GTP-binding protein 2 (GTPBP2), Homo sapiens

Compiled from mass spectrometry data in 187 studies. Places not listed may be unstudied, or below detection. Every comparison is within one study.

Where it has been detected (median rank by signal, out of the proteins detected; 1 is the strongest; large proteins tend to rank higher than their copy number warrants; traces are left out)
blood platelets  rank 470 of 2600 (4 studies, 360 to 600)
platelets  rank 640 of 3300 (6 studies, 290 to 1500)
NCI-H660 cells  rank 1300 of 9500 (1 study)
myotubes  rank 1100 of 4800 (1 study)
blood  rank 1000 of 3400 (1 study)
peripheral blood mononuclear cells  rank 1900 of 6300 (3 studies, 920 to 3400)
bone marrow reticulocytes  rank 1100 of 1700 (1 study)
H460 cells  rank 2400 of 6500 (1 study)
LM2 cells  rank 2900 of 7400 (1 study)
cancer cell lines  rank 3000 of 7300 (1 study)
MIA PaCa-2 cells  rank 2900 of 6400 (2 studies, 2000 to 3700)
embryoid bodies  rank 3500 of 9500 (1 study)
imBMEP-A cells  rank 2100 of 3500 (1 study)
MEL202 R625G-DEG cells  rank 3300 of 7900 (1 study)
LNCaP cells  rank 3600 of 8800 (1 study)
mesenchymal stem cells  rank 3200 of 6800 (1 study)
Calu-3 cells (Homo sapiens with Severe acute respiratory syndrome coronavirus 2)  rank 3300 of 7400 (1 study)
D283 Med cells  rank 4000 of 9600 (1 study)
KCNR cells  rank 3900 of 8700 (1 study)
Panc 10.05 cells  rank 3100 of 5500 (1 study)
K562 cells  rank 3600 of 7000 (11 studies, middle half 2900 to 3800)
T47D cells  rank 3400 of 5600 (1 study)
RKO cells  rank 3600 of 6300 (2 studies, 3100 to 4100)
sperm  rank 3800 of 6800 (2 studies, 3000 to 4700)
MDA-MB-231 cells  rank 3900 of 6900 (6 studies, 2100 to 5300)
Mast97 cells  rank 4400 of 8700 (1 study)
SH-SY5Y cells  rank 4600 of 9400 (3 studies, 3800 to 5700)
Hs 578T cells  rank 3700 of 5800 (1 study)
MAST109 cells  rank 4500 of 8700 (1 study)
NALM-6 cells  rank 4400 of 8100 (1 study)
iPSC-derived endothelial cells  rank 4000 of 6700 (1 study)
mesangial cells  rank 4100 of 6800 (1 study)
MDA-MB-231-LM2 cells  rank 3700 of 5600 (1 study)
induced pluripotent stem cells  rank 4400 of 7900 (6 studies, 3400 to 5200)
kidney tubular epithelial cells  rank 4800 of 9200 (1 study)
HL-60 cells  rank 3800 of 5900 (1 study)
SUM159PT cells  rank 4100 of 6800 (2 studies, 3400 to 4900)
MEG-01 cells  rank 4300 of 7300 (2 studies, 4100 to 4500)
T-REx-293 cells  rank 4700 of 8900 (1 study)
Merkel cell carcinoma xenograft tumor (Homo sapiens with Mus musculus)  rank 5200 of 11000 (1 study)
HEK293 Flp-In cells  rank 4700 of 8400 (1 study)
SK-N-BE(2) cells  rank 4400 of 7600 (1 study)
foreskin fibroblasts  rank 4800 of 9000 (1 study)
Flp-In 293 cells  rank 4500 of 7700 (1 study)
KM12 cells  rank 4200 of 6700 (1 study)
HEK293 cells  rank 4500 of 7600 (14 studies, middle half 4000 to 4900)
THP-1 cells  rank 4100 of 6300 (2 studies, 3900 to 4400)
HT-1080 cells  rank 4900 of 8900 (1 study)
fibroblasts (Homo sapiens with Murine respirovirus)  rank 4500 of 7300 (1 study)
fibroblasts  rank 4500 of 7300 (1 study)
PSN1 cells  rank 5000 of 8900 (1 study)
IMR-90 cells  rank 4600 of 7500 (1 study)
PC-3 cells  rank 5000 of 9000 (1 study)
U2OS cells  rank 4600 of 7400 (3 studies, 3100 to 5800)
glioma stem cells  rank 4900 of 8500 (2 studies, 3500 to 6400)
embryonic stem cells  rank 5200 of 9300 (2 studies, 4400 to 5900)
MCF-7 cells  rank 4800 of 7800 (1 study)
urothelial cells (Homo sapiens with BK polyomavirus)  rank 4700 of 7500 (1 study)
BT-20 cells  rank 4900 of 8100 (1 study)
MDA-MB-468 cells  rank 5100 of 8800 (2 studies, 4000 to 6300)
LS180 cells  rank 5700 of 11000 (1 study)
Huh7 cells  rank 5300 of 9100 (2 studies, 3700 to 6900)
MD55A3 cells  rank 4900 of 7700 (1 study)
H441 cells  rank 4800 of 7600 (1 study)
HEK293T cells  rank 5000 of 8000 (6 studies, 2600 to 6500)
urothelial cells  rank 4800 of 7500 (1 study)
THP-1 macrophages (Homo sapiens with Vaccinia virus)  rank 4700 of 7200 (1 study)
induced neurons  rank 4900 of 7600 (1 study)
BE(2)-C cells  rank 4900 of 7400 (1 study)
Jurkat cells  rank 5200 of 8400 (2 studies, 4700 to 5700)
Flp-In T-REx 293 cells  rank 5200 of 8300 (1 study)
A549 cells (Homo sapiens with Influenza A virus)  rank 5300 of 8600 (1 study)
TEX cells  rank 4700 of 6800 (1 study)
U-87 MG cells  rank 5100 of 7900 (2 studies, 4900 to 5300)
renal proximal tubular epithelial cells (Homo sapiens with BK polyomavirus)  rank 5000 of 7500 (1 study)
Ramos cells  rank 4800 of 6800 (1 study)
THP-1 macrophages  rank 4800 of 7100 (1 study)
WM239A cells  rank 4900 of 7100 (1 study)
osteosarcoma cells  rank 4900 of 7100 (1 study)
HUVEC  rank 5100 of 7700 (2 studies, 4000 to 6200)
A2780 cells  rank 5000 of 7300 (1 study)
HFFF-TERT fibroblasts (Homo sapiens with Human betaherpesvirus 5)  rank 5200 of 7800 (1 study)
A375 cells  rank 5600 of 9000 (1 study)
ARPE-19 cells  rank 5400 of 8300 (1 study)
OPM-2 cells  rank 5400 of 8100 (1 study)
HCT116 cells  rank 5300 of 7900 (4 studies, 3600 to 5700)
SK-MEL-28 cells  rank 6300 of 11000 (1 study)
iPSC-derived cardiomyocytes  rank 5600 of 8500 (2 studies, 3800 to 7300)
HepG2 cells  rank 5300 of 7800 (5 studies, 3100 to 5800)
SW1463 cells  rank 5600 of 8600 (1 study)
HMC3 cells  rank 5500 of 8200 (1 study)
SW620 cells  rank 5500 of 7900 (1 study)
prostate cancer cells  rank 6300 of 9600 (1 study)
HT-29 cells  rank 6400 of 9400 (2 studies, 6100 to 6600)
1321N1 cells  rank 7300 of 11000 (1 study)

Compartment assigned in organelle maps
nucleus  U2OS cells, HEK293 cells, CFBE41o- cells
Golgi apparatus, including endosome and lysosome  NCI-H322 cells

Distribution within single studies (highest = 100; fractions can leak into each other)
SUM185PE cells 100, MDA-MB-231 cells 88, BT-549 cells 67, HCC2157 cells 62, down to HCC1937 cells 47
HEK293T cells 100, U2OS cells 99, RPE1 cells 96, HCT116 cells 56
Panc 10.05 cells 100, SW1990 cells 10, AsPC-1 cells 6, MIA PaCa-2 cells 1, down to PANC-1 cells 1
K562 cells 100, MOLM-16 cells 51, NOMO-1 cells 26

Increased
A922500 (DGAT1 inhibitor, 72 h) vs untreated, in human A375 melanoma cells: 2× (n=3)
IFN-beta deltaS13 10x vs mock, in human A549 lung epithelial cells carrying an ISG15-promoter Renilla reporter (AIR cells): 1.5× (n=3)
LPS (24 h) vs untreated, in differentiated polarized monolayers of human ARPE-19 cells: 1.7× (n=3)
osteogenic induction for 14 days vs growth medium (day 0), mock control cells, in human ASC/TERT1 adipose-derived mesenchymal stem cells carrying an empty vector: 2.6× (n=3)
ancestral SARS-CoV-2 (3 days) vs UV-inactivated ancestral virus, in human Calu-3 lung adenocarcinoma cells: 1.7× (n=3)
ancestral SARS-CoV-2 (3 days) vs not infected, in human Calu-3 lung adenocarcinoma cells: 1.7× (n=3)
alpha variant SARS-CoV-2 (3 days) vs not infected, in human Calu-3 lung adenocarcinoma cells: 1.6× (n=3)
ancestral SARS-CoV-2 (7 days) vs UV-inactivated ancestral virus, in human Calu-3 lung adenocarcinoma cells: 1.5× (n=3); this study has 2 more such comparisons
100 U interferon-beta vs vehicle at time point 7, in primary human CD4 T cells: 1.7× (n=4)
1000 U interferon-beta vs vehicle at time point 7, in primary human CD4 T cells: 1.6× (n=4)
interferon gamma (600 ng/ml, 48 h) vs DMSO vehicle control, in colorectal cancer patient-derived organoid cells expanded in culture: 2.3× (n=3)
GC7 vs untreated, in human DU145 prostate cancer cells: 1.8× (n=3)
polychromatophilic stage vs late basophilic stage, in FACS-sorted erythroid cells from in vitro differentiation of human CD34+ hematopoietic stem and progenitor cells: 1.9× (n=4)
orthochromatic stage vs polychromatophilic stage, in FACS-sorted erythroid cells from in vitro differentiation of human CD34+ hematopoietic stem and progenitor cells: 2× (n=4)
auxin-induced UPF1 depletion (12 h) vs DMSO, in human HCT116 cells with auxin-inducible degron-tagged UPF1: 2× (n=3)
auxin-induced UPF1 depletion (15 h) vs DMSO, in human HCT116 cells with auxin-inducible degron-tagged UPF1: 2.3× (n=5)
auxin-induced UPF1 depletion (18 h) vs DMSO, in human HCT116 cells with auxin-inducible degron-tagged UPF1: 2.2× (n=5)
auxin-induced UPF1 depletion (24 h) vs DMSO, in human HCT116 cells with auxin-inducible degron-tagged UPF1: 2.1× (n=4)
doxycycline-induced SPG7 E409Q vs uninduced (DMSO), in human HEK cells with inducible His-tagged SPG7: 2× (n=5)
NDUFA8 knockout vs wild type, in human HEK293T cells: 1.6× (n=3)
PHD2 and GSTP1 double knockout vs control, in human HT29 colorectal cancer cells: 2.3× (n=3)
10 µM DUBTAC A1 (48 h) vs DMSO, in human Huh7 cells: 2× (n=3)
day 7 vs day 0 of differentiation, in human imBMEP-A immortalized bone marrow erythroid progenitor cells: 2.4× (n=8)
iPSC 201B7 vs parental dermal fibroblasts, in human induced pluripotent stem cells 201B7 vs human dermal fibroblasts HDF1388 in culture: 2.8× (n=3)
CTL019 CAR-T cells (3 days) vs no CAR-T cells, non-targeting control, in human JeKo-1 mantle cell lymphoma cells with CRISPR activation: 2.8× (n=3)
compound T (48 h) vs DMSO, in human LNCaP cells: 2.4× (n=3)
large cell neuroendocrine carcinoma vs adenocarcinoma, in early-stage non-small cell lung cancer tumours: 1.4× (n=10)
long-term estrogen-deprived (LTED) vs parental, both serum-starved and unstimulated, in human MCF7 breast cancer cells: 2.2× (n=3)
TR-57 (150 nM, 48 h) vs DMSO vehicle, in human MDA-MB-231 triple-negative breast cancer cells: 2× (n=11)
IFN-γ (48 h) vs no IFN-γ, both with negative control siRNA, in human NCI-H1944 lung adenocarcinoma cells: 2.2× (n=3)
IFN-γ (48 h) vs no IFN-γ, both with PTP4A1 siRNA, in human NCI-H1944 lung adenocarcinoma cells: 2.1× (n=3)
500 nM brequinar (7 days) vs DMSO, in human PaTu-8902 pancreatic cancer cells: 1.4× (n=3)
compound T (48 h) vs DMSO, in human PC3 cells: 2.2× (n=3)
β-boswellic acid (50 µM, 48 h) vs untreated, in human PC-3 prostate cancer cells: 2.2× (n=3)
12 h after enzymatic dissociation vs undissociated monolayer, in human induced pluripotent stem cell-derived retinal pigment epithelium monolayers: 1.4× (n=3)
48 h after enzymatic dissociation vs undissociated monolayer, in human induced pluripotent stem cell-derived retinal pigment epithelium monolayers: 1.4× (n=3)
10 µM TBBPA vs DMSO (4 days), in in vitro differentiated human SGBS adipocytes: 2.7× (n=4)
10 µM TCBPA vs DMSO (4 days), in in vitro differentiated human SGBS adipocytes: 2.2× (n=4)
10 µM TBBPA vs DMSO (8 days), in in vitro differentiated human SGBS adipocytes: 4.6× (n=4)
10 µM TCBPA vs DMSO (8 days), in in vitro differentiated human SGBS adipocytes: 3.7× (n=4)
retinoic acid in 10% FBS for 6 days vs undifferentiated, in human SH-SY5Y neuroblastoma cells: 1.9× (n=3)
retinoic acid in 3% FBS for 6 days vs undifferentiated, in human SH-SY5Y neuroblastoma cells: 2.9× (n=3)
500 nM decitabine vs untreated, in human SKOV3-IP1 ovarian cancer cells: 1.8× (n=3)
hypoxia vs normoxia, both at pH 6.4, in human SW1222 colorectal cancer cells: 2.3× (n=3)
acidic pH 6.4 vs pH 7.4, both in hypoxia, in human SW1222 colorectal cancer cells: 2× (n=3)
SW620 vs SW480 cells, in human SW620 colorectal adenocarcinoma cells vs human SW480 colorectal adenocarcinoma cells: 1.8× (n=3)
tRNALeu(TAA) transfection vs no tRNA, both with 100 nM camptothecin, in human TOV-112D ovarian cancer cells treated with transfection reagent: 1.9× (n=3)
temozolomide for 3 days vs untreated, in human U251 glioblastoma cells under continuous temozolomide treatment: 1.6× (n=5)
100 mM ethanol for 48 h vs untreated, in human VL-17A cells (HepG2 derivative overexpressing alcohol dehydrogenase and CYP2E1): 2.6× (n=5)

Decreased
ITM2B knockdown vs control, in migrasomes purified from human 786-O renal carcinoma cells: 1.9× (n=3)
riboflavin-deficient vs 1 µM riboflavin medium, 96 h, in human A375 melanoma cells: 1.7× (n=5)
riboflavin-deficient vs 1 µM riboflavin medium, 144 h, in human A375 melanoma cells: 1.8× (n=5)
CR-1-31-B (10 nM, 36 h) vs DMSO, in human A375 melanoma cells: 2.4× (n=4)
BRAF-inhibitor-resistant A375R vs parental A375, both DMSO-treated, in BRAF-inhibitor-resistant human A375R melanoma cells selected with PLX4032 vs human A375 melanoma cells: 1.8× (n=4)
adrenocortical tumour vs normal adrenal tissue, in adrenal gland tissue from children: 1.7× (n=32)
STBD1 siRNA knockdown vs control siRNA, in human clear cell renal cell carcinoma (ccRCC) cell line cells: 1.5× (n=3)
5 µM FRB44 vs untreated, in patient-derived GNS166 glioma stem cells cultured as adherent neural stem cell cultures: 1.7× (n=4)
gefitinib-resistant HCC827/GR vs parental HCC827, in human HCC827 lung adenocarcinoma cells: 2.9× (n=3)
chronic heat stress 39 °C for 4 days vs 37 °C, wild type, in human HEK293T cells: 1.5× (n=3)
MVA infection (18 h) vs mock-infected, in human HFFF-TERT telomerase-immortalised foreskin fibroblasts: 1.7× (n=2)
CD44 siRNA knockdown vs control, in human Hs578T breast cancer cells: 1.4× (n=3)
Inflachromene (5 days) vs untreated, in proliferative early-passage human IMR90 lung fibroblasts: 1.8× (n=3)
day 4 vs day 0 of neuronal differentiation, in H9 human embryonic stem cells differentiating into induced neurons by NGN2 induction: 1.5× (n=2)
day 6 vs day 0 of neuronal differentiation, in H9 human embryonic stem cells differentiating into induced neurons by NGN2 induction: 1.6× (n=2)
day 8 vs day 0 of neuronal differentiation, in H9 human embryonic stem cells differentiating into induced neurons by NGN2 induction: 2.3× (n=2)
day 10 vs day 0 of neuronal differentiation, in H9 human embryonic stem cells differentiating into induced neurons by NGN2 induction: 2.5× (n=2)
day 12 vs day 0 of neuronal differentiation, in H9 human embryonic stem cells differentiating into induced neurons by NGN2 induction: 1.5× (n=2)
day 17 of differentiation vs day 0, in human induced pluripotent stem cells differentiated into keratinocytes in culture: 1.9× (n=5)
day 11 of differentiation vs day 0 iPSCs, in human Ff-I01 iPSCs differentiated into hepatocyte-like cells in 2D culture: 1.7× (n=3)
day 13 of differentiation vs day 0 iPSCs, in human Ff-I01 iPSCs differentiated into hepatocyte-like cells in 2D culture: 1.9× (n=3)
chronic BRAF-inhibitor resistant vs parental, both DMSO-treated, in human K029A melanoma cells: 1.5× (n=3)
pitavastatin plus GGPP vs pitavastatin alone, in BRAF-inhibitor resistant cells, in human K029A melanoma cells: 1.4× (n=3)
PMA vs untreated, in SNORD98-inactivated cells, in human K562 cells with SNORD98 gene inactivated: 1.6× (n=4)
ATP6V1E1 knockdown vs non-targeting control, in lysosomes isolated by Lyso-IP from human K562 CRISPRi cells (total lysosomal extract): 1.5× (n=3)
LNCaP prostate cancer cells vs benign RWPE-1 cells, both in MEM, in human LNCaP prostate cancer cells vs human RWPE-1 benign prostate epithelial cells: 2.4× (n=3)
palbociclib (7 days) vs DMSO, serum-free medium for the last 24 h, in human MDA-MB-231 breast cancer cells: 1.3× (n=3)
PRLX-93936 (500 nM, 10 h) vs DMSO, in human PANC-1 pancreatic cancer cells: 2× (n=3)
5 uM brequinar (7 days) vs DMSO, in human PaTu-8902 pancreatic cancer cells: 1.3× (n=3)
5 uM brequinar (24 h) vs DMSO, in human PaTu-8988T pancreatic cancer cells: 1.4× (n=3)
JNJ-64619178 plus indisulam (96 h) vs DMSO, in human PSN1 pancreatic cancer cells: 2× (n=8)
2% DMSO vs N2B27 medium without DMSO, in human naive pluripotent stem cells differentiated in 2D culture toward trophectoderm: 1.5×

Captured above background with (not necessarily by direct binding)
ADAR1 p110 wild-type bait vs GFP control bait, interferon treated, in tagged-bait pull-downs from human Flp-In T-REx 293 cells: 18× (n=3)
wild-type GCase pull-down vs empty vector control, in anti-FLAG pull-downs from human Flp-In T-REx HEK293 cells inducibly expressing V5-FLAG-tagged GCase or empty vector: 4.7× (n=2)
E326K GCase pull-down vs empty vector control, in anti-FLAG pull-downs from human Flp-In T-REx HEK293 cells inducibly expressing V5-FLAG-tagged GCase or empty vector: 4.8× (n=2)
L444P GCase pull-down vs empty vector control, in anti-FLAG pull-downs from human Flp-In T-REx HEK293 cells inducibly expressing V5-FLAG-tagged GCase or empty vector: 4.9× (n=2)
LYN-miniTurbo pull-down vs GFP-miniTurbo, both DMSO, in streptavidin pull-downs of miniTurbo proximity labelling in human Flp-In T-REx 293 cells: 6.1× (n=3)
PRICKLE3 miniTurboID vs miniTurboID alone, in streptavidin pull-downs of biotinylated proteins from human HEK293 T-REx cells expressing miniTurboID-V5: 3.2× (n=5)
ERα pull-down vs IgG control, wild-type ERα vehicle, in anti-ERα RIME pull-downs from human HepG2 cells stably expressing wild-type ERα vs IgG control RIME pull-downs from human HepG2 cells stably expressing ERα: quantified only in WT vehicle (n=2)
ERα pull-down vs IgG, both DMSO-treated, in RIME pull-downs from human MCF-7 cells: quantified only in ER DMSO (n=4)
ERα pull-down vs IgG, both dTRIM24-treated, in RIME pull-downs from human MCF-7 cells: quantified only in ER dTRIM24 (n=4)
anti-ER pull-down vs rabbit IgG, both DMSO-treated, in RIME pull-downs from human MCF7 cells: quantified only in ER DMSO (n=4)
anti-ER pull-down vs rabbit IgG, both Nutlin-treated, in RIME pull-downs from human MCF7 cells: quantified only in ER Nutlin (n=4)

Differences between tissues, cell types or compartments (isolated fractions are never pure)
MoVes vs small EVs, in extracellular vesicles from human MDA-MB-231 breast cancer cells: 1.8× lower (n=3)